Title: VIT_18s0001g13230, Beta-galactosidase, Vitis vinifera

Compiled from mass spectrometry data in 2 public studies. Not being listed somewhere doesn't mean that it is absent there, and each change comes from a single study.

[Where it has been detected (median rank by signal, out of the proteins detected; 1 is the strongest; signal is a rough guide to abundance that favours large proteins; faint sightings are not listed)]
leaf petiole; rank 550 of 3900 (1 study)
leaf petiole (Vitis vinifera with Grapevine red blotch virus); rank 630 of 4000 (1 study)
berry mesocarp; rank 650 of 1400 (1 study)

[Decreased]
berry mesocarp of Niagara Rosada grapevine | veraison vs pre-veraison | 4.5× (n=3)
berry mesocarp of Niagara Rosada grapevine | post-veraison vs pre-veraison | 6.5× (n=3)